Title: AGK (Acylglycerol kinase, mitochondrial), Sus scrofa [A0A5G2QX81]

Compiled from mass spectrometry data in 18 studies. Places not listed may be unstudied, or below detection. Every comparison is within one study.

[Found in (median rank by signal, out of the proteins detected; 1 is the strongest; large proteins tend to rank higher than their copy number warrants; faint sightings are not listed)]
* anterior pituitary cells [#380 of 6400 (1 study)]
* proximal colon [#1000 of 3500 (1 study)]
* caudate nucleus [#1300 of 5100 (1 study)]
* pancreatic ductal organoids [#1800 of 8300 (1 study)]
* distal colon [#1200 of 3200 (1 study)]
* peripheral blood mononuclear cells [#1100 of 2800 (1 study)]
* stomach fundus [#1100 of 2400 (1 study)]
* cecum [#1400 of 3500 (1 study)]
* right ventricle [#1700 of 5000 (1 study)]
* cerebral cortex [#1600 of 4600 (1 study)]
* ileum [#1400 of 3300 (1 study)]
* left atrium [#1900 of 5200 (1 study)]
* left ventricle [#1800 of 5000 (1 study)]
* liver [#2000 of 5600 (1 study)]
* right atrium [#1900 of 5200 (1 study)]
* heart [#1300 of 2400 (1 study)]
* pancreas [#2300 of 6500 (2 studies, 1400 to 3100)]
* granulosa cells [#1800 of 3700 (2 studies, 820 to 2700)]
* lung [#2400 of 6100 (1 study)]
* kidney [#1800 of 3300 (1 study)]
* heart left ventricle [#1900 of 3500 (1 study)]
* duodenum [#2000 of 3500 (1 study)]
* lung [#2300 of 4600 (1 study)]
* endometrium [#2500 of 5100 (1 study)]
* longissimus dorsi muscle [#2900 of 5100 (1 study)]